== K Homology domain-containing protein (CELE_ZK418.9), Caenorhabditis elegans ==

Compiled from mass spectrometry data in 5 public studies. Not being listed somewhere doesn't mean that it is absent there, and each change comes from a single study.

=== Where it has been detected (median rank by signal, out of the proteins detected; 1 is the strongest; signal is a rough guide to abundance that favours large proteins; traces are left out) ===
- whole body  rank 1100 of 4900 (4 studies, 400 to 1400)
- larva  rank 930 of 3300 (1 study)
- dauer larva  rank 1100 of 3100 (1 study)

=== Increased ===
- day 5 vs day 1 of adulthood, wild type, in whole adult C. elegans worms: 1.6× (n=4)